# Gallus gallus A0A1D5PHB1, HEXIM P-TEFb complex subunit 1

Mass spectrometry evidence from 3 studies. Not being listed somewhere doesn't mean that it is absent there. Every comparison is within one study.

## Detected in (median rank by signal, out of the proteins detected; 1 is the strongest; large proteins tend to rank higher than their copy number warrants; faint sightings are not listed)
  bursa of Fabricius (Gallus gallus with Reticuloendotheliosis virus) | rank 2500 of 5600 (1 study)
  chondrogenic micromass culture | rank 2800 of 5900 (1 study)

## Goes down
  day 6 vs day 1 of chondrogenic culture — chondrogenic micromass cultures from chicken embryonic limb bud chondroprogenitor cells — quantified only in Day 1 (n=3)

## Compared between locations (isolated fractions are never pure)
  migrasomes (collagen) vs cell body — Gallus gallus embryo cells — 1.6× lower (n=3)
  migrasomes (trypsin) vs cell body — Gallus gallus embryo cells — 1.8× lower (n=2)